Proteus mirabilis Histidine--tRNA ligase (hisS)

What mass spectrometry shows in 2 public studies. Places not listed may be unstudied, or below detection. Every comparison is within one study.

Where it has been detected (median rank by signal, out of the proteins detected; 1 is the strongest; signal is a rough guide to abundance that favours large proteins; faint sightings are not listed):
* cultured cells	#210 of 1700 (1 study)
* biofilm (Proteus mirabilis with Escherichia coli with Enterococcus faecalis)	#420 of 5700 (1 study)
* biofilm (Proteus mirabilis with Escherichia coli)	#410 of 5300 (1 study)
* biofilm (Proteus mirabilis with Enterococcus faecalis)	#450 of 5000 (1 study)